**Rattus norvegicus Thrombomodulin (Thbd)**

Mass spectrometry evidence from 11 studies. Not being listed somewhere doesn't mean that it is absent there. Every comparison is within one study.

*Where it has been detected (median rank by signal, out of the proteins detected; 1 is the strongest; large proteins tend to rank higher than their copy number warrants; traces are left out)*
lung; no. 400 of 7600 (2 studies, 350 to 440)
urine; no. 490 of 1900 (1 study)
glomerulus; no. 1800 of 6200 (1 study)
left ventricle; no. 2800 of 5400 (1 study)
heart; no. 2800 of 4500 (4 studies, 1800 to 3100)
right ventricle; no. 3200 of 5300 (1 study)

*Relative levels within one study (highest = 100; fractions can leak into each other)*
left ventricle 100, right ventricle 59, left atrium 25, right atrium 23
lung 100, kidney 6
angiotumoroids 100, microvascular fragment spheroids 35, tumor cell spheroids 33

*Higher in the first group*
angiotumoroids of primary rat breast tumor cells co-cultured with adipose-derived microvascular fragments in low-attachment culture vs spheroids of primary rat breast tumor cells grown in low-attachment culture; angiotumoroid (tumor cells plus microvascular fragments) vs tumor cell spheroid: 3x (n=4)
angiotumoroids of primary rat breast tumor cells co-cultured with adipose-derived microvascular fragments in low-attachment culture vs spheroids of rat adipose-derived microvascular fragments grown in low-attachment culture; angiotumoroid (tumor cells plus microvascular fragments) vs microvascular fragment spheroid: 2.9x (n=4)
primary liver sinusoidal endothelial cells from male Sprague Dawley rats, cultured on collagen; dexamethasone vs untreated, both at 24 h: 1.8x (n=3)
primary liver sinusoidal endothelial cells from male Sprague Dawley rats, cultured on collagen; dexamethasone plus IL-1β vs IL-1β alone, at 24 h: 1.7x (n=3)

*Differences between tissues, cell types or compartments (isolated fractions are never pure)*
Rattus norvegicus; tubules vs glomeruli, after ex vivo perifusion: 15x lower (n=3)
heart tissue of rats; left atrium vs left ventricle: 3.7x lower (n=3)
Rattus norvegicus; lung vs kidney: 9x higher (n=4)
heart tissue of rats; right atrium vs right ventricle: 2.5x lower (n=3)